== Gatb Glutamyl-tRNA(Gln) amidotransferase subunit B, mitochondrial, Rattus norvegicus ==

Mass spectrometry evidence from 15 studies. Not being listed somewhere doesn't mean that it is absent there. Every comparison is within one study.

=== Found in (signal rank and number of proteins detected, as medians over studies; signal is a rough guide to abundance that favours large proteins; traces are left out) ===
  heart | no. 1900 of 5500 (4 studies, 1700 to 2300)
  left ventricle | no. 2000 of 5400 (1 study)
  heart left ventricle | no. 1600 of 3400 (3 studies, 1300 to 2000)
  right ventricle | no. 2100 of 5300 (1 study)
  spinal cord | no. 2500 of 7100 (1 study)
  right atrium | no. 2800 of 5700 (1 study)
  left atrium | no. 2800 of 5600 (1 study)
  kidney tubules | no. 2900 of 5900 (1 study)
  glomerulus | no. 3200 of 6200 (1 study)
  cerebellar white matter | no. 3100 of 4900 (1 study)
  INS-1E cells | no. 4600 of 10000 (1 study)
  kidney | no. 4100 of 7600 (2 studies, 3700 to 4500)
  cerebellum molecular layer | no. 3400 of 5100 (1 study)
  heart primordium | no. 4900 of 7200 (1 study)
  primitive heart tube | no. 5000 of 7100 (1 study)

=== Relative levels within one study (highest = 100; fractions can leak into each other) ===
  left ventricle 100, right ventricle 88, left atrium 49, right atrium 41
  fractions of INS-1E cells: membranes 100, whole 58, nucleus 26

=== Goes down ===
  neonatal rat ventricular myocytes in culture | Tbx18 transduction vs GFP transduction | 1.3x (n=5)

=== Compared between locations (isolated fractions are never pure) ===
  Rattus norvegicus INS-1E cells | nucleus vs total lysate | 2.3x lower (n=3)
  heart tissue of rats | left atrium vs left ventricle | 2.1x lower (n=3)
  heart tissue of rats | right atrium vs right ventricle | 1.8x lower (n=3)